## mdt-9 Guanine nucleotide exchange factor MSS4, Caenorhabditis elegans [Q0KHC0]

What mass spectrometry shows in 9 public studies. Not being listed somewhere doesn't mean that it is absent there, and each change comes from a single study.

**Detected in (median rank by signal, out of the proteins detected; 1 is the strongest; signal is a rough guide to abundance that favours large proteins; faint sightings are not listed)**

whole body	rank 2400 of 5100 (3 studies, 1700 to 3000)
whole animal	rank 2500 of 5200 (2 studies, 2400 to 2500)
whole organism	rank 2200 of 3700 (2 studies, 1800 to 2600)
dauer larva	rank 2100 of 3100 (1 study)
young adult	rank 3500 of 5400 (1 study)

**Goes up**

whole adult C. elegans worms; day 15 vs day 1 of adulthood, wild type: 1.9× (n=4)